# Mus musculus Hrnr – Hornerin [Q8VHD8]

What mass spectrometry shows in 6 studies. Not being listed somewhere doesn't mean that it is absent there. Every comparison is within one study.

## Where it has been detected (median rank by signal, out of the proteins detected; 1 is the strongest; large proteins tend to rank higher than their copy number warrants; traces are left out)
  back skin: rank 26 of 3600 (1 study)
  forepaw: rank 79 of 3500 (1 study)
  saliva: rank 250 of 2700 (1 study)
  skin: rank 350 of 2700 (3 studies, 2 to 1300)
  ear dermis: rank 690 of 2000 (1 study)

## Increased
  forepaws of mice | RDEB vs wild type, 3-4 weeks old | 4.5-fold (n=3)